Northern elephant seal plasma 30 minutes into a glucose tolerance test in late fasting

Late-fasting northern elephant seals were given glucose without GLP-1, and blood plasma was compared between 30 minutes after the load and before it. Seals late in a long fast show a reduced response to insulin. This arm is the reference for experiments in which GLP-1, an incretin hormone that enhances insulin secretion, was given with the glucose.

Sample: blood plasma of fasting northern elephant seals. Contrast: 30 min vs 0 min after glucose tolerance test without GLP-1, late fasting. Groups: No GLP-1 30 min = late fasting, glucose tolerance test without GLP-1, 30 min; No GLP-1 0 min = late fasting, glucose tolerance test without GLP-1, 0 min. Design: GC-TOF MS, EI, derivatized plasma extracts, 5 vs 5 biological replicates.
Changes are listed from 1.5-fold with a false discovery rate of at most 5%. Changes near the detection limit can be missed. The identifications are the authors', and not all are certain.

Of 141 compounds tested, 1 was higher and none lower in “No GLP-1 30 min” than in “No GLP-1 0 min”.

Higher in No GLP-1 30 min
Sorbitol; 2.8×, 5/5 agree

Sorbitol, a polyol that aldose reductase makes from glucose, stands out. It is still raised at this point in the test.